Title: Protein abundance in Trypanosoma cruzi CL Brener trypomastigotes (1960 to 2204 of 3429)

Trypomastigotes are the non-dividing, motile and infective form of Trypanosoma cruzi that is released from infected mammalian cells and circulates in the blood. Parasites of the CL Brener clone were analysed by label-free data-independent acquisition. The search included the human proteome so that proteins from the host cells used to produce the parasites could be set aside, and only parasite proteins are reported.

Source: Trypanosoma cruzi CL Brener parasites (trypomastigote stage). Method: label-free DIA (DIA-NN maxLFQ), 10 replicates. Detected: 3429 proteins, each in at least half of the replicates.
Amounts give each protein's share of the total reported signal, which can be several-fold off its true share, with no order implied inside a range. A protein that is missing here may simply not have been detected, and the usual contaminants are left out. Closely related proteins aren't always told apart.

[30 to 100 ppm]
- Tc00.1047053402863.9 (Dynein heavy chain, putative)
- Tc00.1047053418221.30 (Uncharacterized protein)
- Tc00.1047053444777.29 (Intraflagellar transport protein IFT88, putative)
- Tc00.1047053503449.20 (Copper homeostasis protein cutC homolog)
- Tc00.1047053503479.70 (Uncharacterized protein)
- Tc00.1047053503529.20 (Translation initiation factor beta propellor-like domain-containing protein)
- Tc00.1047053503563.14 (ADG1, putative)
- Tc00.1047053503607.4 (Retrotransposon hot spot (RHS) protein, putative)
- Tc00.1047053503681.9 (TOG domain-containing protein)
- Tc00.1047053503767.10 (Trans-sialidase, putative)
- Tc00.1047053503801.50 (VPS37 C-terminal domain-containing protein)
- Tc00.1047053503809.110 (Phosphatidic acid phosphatase protein, putative)
- Tc00.1047053503841.20 (CBS domain-containing protein)
- Tc00.1047053503899.80 (Uncharacterized protein)
- Tc00.1047053503923.20 (Thioredoxin domain-containing protein)
- Tc00.1047053503971.50 (Trichohyalin-plectin-homology domain-containing protein)
- Tc00.1047053503981.50 (Uncharacterized protein)
- Tc00.1047053504035.60 (Uncharacterized protein)
- Tc00.1047053504035.70 (Cyclophilin, putative)
- Tc00.1047053504057.104 (Phosphatidylinositol-4-phosphate 5-kinase alpha, putative)
- Tc00.1047053504057.140 (ADP/ATP mitochondrial carrier protein, putative)
- Tc00.1047053504071.90 (UDP-N-acetylglucosamine transferase subunit ALG14)
- Tc00.1047053504103.80 (U3 small nucleolar RNA-associated protein 18)
- Tc00.1047053504105.130 (Calcium channel protein, putative)
- Tc00.1047053504105.190 (Gamma-soluble NSF attachment protein)
- Tc00.1047053504147.10 (Uncharacterized protein)
- Tc00.1047053504147.30 (Uncharacterized protein)
- Tc00.1047053504153.20 (Phosphoglycerate kinase)
- Tc00.1047053504153.70 (Tubulin--tyrosine ligase-like protein 12 SET-like domain-containing protein)
- Tc00.1047053504255.50 (Elongin-C)
- Tc00.1047053504257.70 (valine--tRNA ligase)
- Tc00.1047053504411.10 (Nucleoporin)
- Tc00.1047053504741.180 (Thioredoxin domain-containing protein)
- Tc00.1047053504741.230 (Uncharacterized protein)
- Tc00.1047053504881.40 (Uncharacterized protein)
- Tc00.1047053505999.170 (Uncharacterized protein)
- Tc00.1047053506009.10 (C3H1-type domain-containing protein)
- Tc00.1047053506025.10 (MRP protein)
- Tc00.1047053506123.70 (Uncharacterized protein)
- Tc00.1047053506155.10 (Uncharacterized protein)
- Tc00.1047053506165.10 (Zinc finger, MYND-type containing 10)
- Tc00.1047053506189.10 (Nucleolar protein, putative)
- Tc00.1047053506205.20 (PH domain-containing protein)
- Tc00.1047053506211.50 (GDT1 family protein)
- Tc00.1047053506213.40 (Leucine-rich repeat protein (LRRP))
- Tc00.1047053506219.40 (Short-chain dehydrogenase)
- Tc00.1047053506247.340 (Spindle assembly abnormal protein 6 N-terminal domain-containing protein)
- Tc00.1047053506247.380 (Uncharacterized protein)
- Tc00.1047053506301.50 (Succinyl-CoA:3-ketoacid-coenzyme A transferase)
- Tc00.1047053506357.199 (Uncharacterized protein)
- Tc00.1047053506401.190 (Uncharacterized protein)
- Tc00.1047053506425.10 (Serine carboxypeptidase S28, putative)
- Tc00.1047053506469.148 (Uncharacterized protein)
- Tc00.1047053506485.70 (Uncharacterized protein)
- Tc00.1047053506503.120 (RNA helicase)
- Tc00.1047053506513.180 (Uncharacterized protein)
- Tc00.1047053506525.20 (Protein transport protein sec13, putative)
- Tc00.1047053506529.50 (type I protein arginine methyltransferase)
- Tc00.1047053506559.240 (Glycosyl hydrolase)
- Tc00.1047053506559.430 (TPR-repeat protein, putative)
- Tc00.1047053506567.120 (RNA-editing substrate-binding complex 5 protein domain-containing protein)
- Tc00.1047053506579.20 (Trans-sialidase)
- Tc00.1047053506581.60 (Uncharacterized protein)
- Tc00.1047053506625.200 (Ribosomal RNA processing protein 40, putative)
- Tc00.1047053506657.20 (Uncharacterized protein)
- Tc00.1047053506673.60 (AP-3 complex subunit beta)
- Tc00.1047053506679.110 (Dynein heavy chain, putative)
- Tc00.1047053506679.80 (Protein kinase, putative)
- Tc00.1047053506681.40 (Sodium stibogluconate resistance protein)
- Tc00.1047053506695.40 (Right handed beta helix domain-containing protein)
- Tc00.1047053506701.20 (Bacterial surface antigen (D15) domain-containing protein)
- Tc00.1047053506709.10 (Uncharacterized protein)
- Tc00.1047053506709.30 (MPN domain-containing protein)
- Tc00.1047053506739.10 (MIF4G domain-containing protein)
- Tc00.1047053506739.209 (EIPR1-like beta-propeller domain-containing protein)
- Tc00.1047053506755.240 (Uncharacterized protein)
- Tc00.1047053506773.120 (mRNA (guanine-N(7))-methyltransferase)
- Tc00.1047053506773.20 (RNA-binding protein)
- Tc00.1047053506779.20 (Uncharacterized protein)
- Tc00.1047053506789.130 (Double-strand-break repair protein rad21 homolog, putative)
- Tc00.1047053506811.170 (MYND-type domain-containing protein)
- Tc00.1047053506825.210 (Damage-control phosphatase ARMT1-like metal-binding domain-containing protein)
- Tc00.1047053506829.10 (Dymeclin)
- Tc00.1047053506857.50 (Rab-GAP TBC domain-containing protein)
- Tc00.1047053506863.80 (Serine/threonine protein phosphatase, putative)
- Tc00.1047053506885.30 (Uncharacterized protein)
- Tc00.1047053506893.80 (Glutaredoxin-like protein, putative)
- Tc00.1047053506925.260 (non-specific serine/threonine protein kinase)
- Tc00.1047053506933.24 (Uncharacterized protein)
- Tc00.1047053506943.160 (Eukaryotic translation initiation factor 3 subunit 7-like protein, putative)
- Tc00.1047053506947.20 (DUF4110 domain-containing protein)
- Tc00.1047053506947.40 (Peroxisomal ATPase PEX6)
- Tc00.1047053506999.130 (Uncharacterized protein)
- Tc00.1047053507011.200 (Dihydroxyacetone kinase 1-like, putative)
- Tc00.1047053507019.120 (4-oxalocrotonate decarboxylase)
- Tc00.1047053507023.210 (Ubiquitin-like domain-containing protein)
- Tc00.1047053507053.110 (IC97/Casc1 N-terminal domain-containing protein)
- Tc00.1047053507083.30 (DNA-(apurinic or apyrimidinic site) endonuclease)
- Tc00.1047053507211.40 (Inosine-5'-monophosphate dehydrogenase)
- Tc00.1047053507225.10 (Retrotransposon hot spot (RHS) protein, putative)
- Tc00.1047053507483.20 (EF-hand protein 5, putative)
- Tc00.1047053507507.30 (Bardet-Biedl syndrome 9 protein)
- Tc00.1047053507623.30 (Uncharacterized protein)
- Tc00.1047053507641.50 (Mucin-associated surface protein (MASP))
- Tc00.1047053507723.130 (Eukaryotic translation initiation factor 3 subunit 8, putative)
- Tc00.1047053507723.160 (Elks delta-like protein)
- Tc00.1047053507757.70 (Dihydrolipoamide dehydrogenase, putative)
- Tc00.1047053507763.10 (Uncharacterized protein)
- Tc00.1047053507771.30 (HIT-type domain-containing protein)
- Tc00.1047053507771.90 (Nuclear pore complex protein)
- Tc00.1047053507775.10 (C3H1-type domain-containing protein)
- Tc00.1047053507811.30 (Probable eukaryotic initiation factor 4A)
- Tc00.1047053507895.170 (Uncharacterized protein)
- Tc00.1047053507927.100 (Uncharacterized protein)
- Tc00.1047053508153.230 (EF-hand domain-containing protein)
- Tc00.1047053508181.140 (inorganic diphosphatase)
- Tc00.1047053508209.30 (Transmembrane protein)
- Tc00.1047053508209.70 (Uncharacterized protein)
- Tc00.1047053508241.130 (RNA-editing substrate-binding complex 6 protein domain-containing protein)
- Tc00.1047053508257.180 (Uncharacterized protein)
- Tc00.1047053508277.20 (non-specific serine/threonine protein kinase)
- Tc00.1047053508307.150 (Uncharacterized protein)
- Tc00.1047053508307.170 (Ribosome assembly factor mrt4)
- Tc00.1047053508321.50 (tRNA-binding domain-containing protein)
- Tc00.1047053508355.350 (Leucine-rich repeat protein)
- Tc00.1047053508443.30 (Uncharacterized protein)
- Tc00.1047053508445.90 (Uncharacterized protein)
- Tc00.1047053508461.370 (Uncharacterized protein)
- Tc00.1047053508461.530 (Uncharacterized protein)
- Tc00.1047053508479.274 (DNL-type domain-containing protein)
- Tc00.1047053508479.350 (Uncharacterized protein)
- Tc00.1047053508647.110 (Archaic Translocase of outer membrane 14 kDa subunit)
- Tc00.1047053508659.9 (TPR-repeat-containing chaperone protein DnaJ, putative)
- Tc00.1047053508699.20 (Uncharacterized protein)
- Tc00.1047053508737.150 (Mitochondrial carrier protein, putative)
- Tc00.1047053508737.194 (Actin-related protein 2/3 complex subunit 4)
- Tc00.1047053508781.110 (2-oxoisovalerate dehydrogenase subunit alpha)
- Tc00.1047053508793.14 (Dynein regulatory complex subunit 2)
- Tc00.1047053508815.50 (Uncharacterized protein)
- Tc00.1047053508831.140 (Surface antigen 2 (CA-2), putative)
- Tc00.1047053508857.70 (FAD/NAD(P)-binding domain-containing protein)
- Tc00.1047053508897.100 (Dynein light chain)
- Tc00.1047053508899.100 (Cytochrome c oxidase assembly protein COX19)
- Tc00.1047053508949.30 (U2A'/phosphoprotein 32 family A C-terminal domain-containing protein)
- Tc00.1047053508961.30 (Trafficking protein particle complex subunit)
- Tc00.1047053508971.50 (HECT-type E3 ubiquitin transferase)
- Tc00.1047053508995.20 (Tubulin/FtsZ family)
- Tc00.1047053509013.10 (Calpain-like cysteine peptidase, putative)
- Tc00.1047053509059.70 (Uncharacterized protein)
- Tc00.1047053509069.20 (ATP binding protein-like protein, putative)
- Tc00.1047053509105.10 (Uncharacterized protein)
- Tc00.1047053509207.150 (Kinesin, putative)
- Tc00.1047053509213.100 (3-ketoacyl-CoA reductase)
- Tc00.1047053509287.20 (non-specific serine/threonine protein kinase)
- Tc00.1047053509331.200 (ABC transporter, putative)
- Tc00.1047053509331.80 (Uncharacterized protein)
- Tc00.1047053509445.30 (Farnesyl synthetase, putative)
- Tc00.1047053509461.90 (Inositol 1,4,5-trisphosphate receptor)
- Tc00.1047053509505.40 (Acyl-ACP thioesterase-like C-terminal domain-containing protein)
- Tc00.1047053509537.50 (Flagellar Member 1)
- Tc00.1047053509537.70 (Uncharacterized protein)
- Tc00.1047053509599.180 (Uncharacterized protein)
- Tc00.1047053509601.150 (Cilia- and flagella-associated protein 53)
- Tc00.1047053509601.90 (Pyridoxal phosphate homeostasis protein)
- Tc00.1047053509623.19 (AP complex subunit sigma)
- Tc00.1047053509649.50 (Uncharacterized protein)
- Tc00.1047053509669.90 (UV excision repair protein RAD23)
- Tc00.1047053509693.160 (Uncharacterized protein)
- Tc00.1047053509749.33 (60S ribosomal protein L29)
- Tc00.1047053509775.30 (Uncharacterized protein)
- Tc00.1047053509791.150 (Aminoalcohol phosphotransferase, putative)
- Tc00.1047053509795.60 (TRUD domain-containing protein)
- Tc00.1047053509859.40 (Cytosolic leucyl aminopeptidase, putative)
- Tc00.1047053509859.80 (Coronin)
- Tc00.1047053509871.80 (Dispersed gene family protein 1 (DGF-1), putative)
- Tc00.1047053509937.180 (tyrosine--tRNA ligase)
- Tc00.1047053509951.49 (DNA-directed RNA polymerase)
- Tc00.1047053509967.40 (YbaK/aminoacyl-tRNA synthetase-associated domain-containing protein)
- Tc00.1047053509979.150 (Nitrilase, putative)
- Tc00.1047053510073.50 (Elongation factor 1-gamma (EF-1-gamma), putative)
- Tc00.1047053510089.190 (Cilia- and flagella-associated protein 251)
- Tc00.1047053510091.20 (Translation elongation factor KOW-like domain-containing protein)
- Tc00.1047053510101.450 (Uncharacterized protein)
- Tc00.1047053510123.24 (Uncharacterized protein)
- Tc00.1047053510123.50 (Complex 1 LYR protein domain-containing protein)
- Tc00.1047053510131.40 (Haloacid dehalogenase-like hydrolase, putative)
- Tc00.1047053510181.50 (Nuclear pore protein)
- Tc00.1047053510291.30 (Protein phosphatase 2C-like, putative)
- Tc00.1047053510293.20 (Cytosolic factor SEC14, putative)
- Tc00.1047053510313.20 (Uncharacterized protein)
- Tc00.1047053510329.280 (Protein farnesyltransferase/geranylgeranyltransferase type-1 subunit alpha)
- Tc00.1047053510351.70 (G domain-containing protein)
- Tc00.1047053510355.230 (Radial spoke protein 11)
- Tc00.1047053510359.300 (Uncharacterized protein)
- Tc00.1047053510429.30 (Uncharacterized protein)
- Tc00.1047053510431.20 (Uncharacterized protein)
- Tc00.1047053510513.40 (Swiss Army Knife RNA repair protein HAD domain-containing protein)
- Tc00.1047053510519.70 (Mitochondrial RNA binding complex 1 subunit)
- Tc00.1047053510535.20 (Abnormal spindle-like microcephaly-associated protein ASH domain-containing protein)
- Tc00.1047053510575.140 (Uncharacterized protein)
- Tc00.1047053510595.20 (Smr domain-containing protein)
- Tc00.1047053510597.40 (Nucleoporin (NUP54/57), putative)
- Tc00.1047053510643.190 (Retrotransposon hot spot (RHS) protein, putative)
- Tc00.1047053510725.99 (Chaperonin HSP60 mitochondrial, putative)
- Tc00.1047053510729.20 (BRCT domain-containing protein)
- Tc00.1047053510729.70 (Proteasome subunit alpha type)
- Tc00.1047053510735.60 (Uncharacterized protein)
- Tc00.1047053510737.110 (Replication factor C, subunit 3, putative)
- Tc00.1047053510737.50 (Uncharacterized protein)
- Tc00.1047053510763.100 (Trypanin-like protein, putative)
- Tc00.1047053510763.30 (Short-chain dehydrogenase)
- Tc00.1047053510769.130 (Kinesin, putative)
- Tc00.1047053510821.20 (Uncharacterized protein)
- Tc00.1047053510947.10 (mannose-1-phosphate guanylyltransferase)
- Tc00.1047053510997.10 (3-dehydrosphinganine reductase)
- Tc00.1047053511055.20 (Retrotransposon hot spot (RHS) protein, putative)
- Tc00.1047053511115.40 (Transcription elongation factor S-II, putative)
- Tc00.1047053511141.20 (Choline dehydrogenase, putative)
- Tc00.1047053511153.50 (Haloacid dehalogenase hydrolase, putative)
- Tc00.1047053511169.20 (Uncharacterized protein)
- Tc00.1047053511215.50 (Mitochondrial DNA topoisomerase II)
- Tc00.1047053511217.120 (Cyclophilin, putative)
- Tc00.1047053511239.140 (60S ribosomal protein, putative)
- Tc00.1047053511277.210 (Peroxisomal enoyl-coa hydratase, putative)
- Tc00.1047053511283.160 (Flagellum attachment zone protein 9)
- Tc00.1047053511295.50 (Uncharacterized protein)
- Tc00.1047053511309.70 (UDP-GlcNAc:polypeptide N-acetylglucosaminyltransferase)
- Tc00.1047053511317.30 (Regulator of nonsense transcripts 1, putative)
- Tc00.1047053511367.350 (Vacuolar protein sorting-associated protein 51 homolog)
- Tc00.1047053511391.220 (SEC7 domain-containing protein)
- Tc00.1047053511391.90 (Transmembrane 9 superfamily member)
- Tc00.1047053511461.50 (Nuclear transmembrane protein)
- Tc00.1047053511491.40 (TBC1 domain family member 23)
- Tc00.1047053511517.120 (Uncharacterized protein)
- Tc00.1047053511517.60 (formate--tetrahydrofolate ligase)
- Tc00.1047053511555.60 (E3 ubiquitin-protein ligase)
- Tc00.1047053511577.120 (Uncharacterized protein)
- Tc00.1047053511625.50 (Obg-like ATPase 1)
- Tc00.1047053511671.50 (Nucleoporin)
- Tc00.1047053511711.50 (Cytidyltransferase-like domain-containing protein)
- Tc00.1047053511741.30 (Replication factor C, subunit 2, putative)
- Tc00.1047053511751.60 (Intraflagellar transport complex B protein 46 C terminal)
- Tc00.1047053511801.60 (Mitochondrial DEAD box protein, putative)
- Tc00.1047053511847.50 (SURF1-like protein)
- Tc00.1047053511909.10 (Fatty acyl-CoA reductase)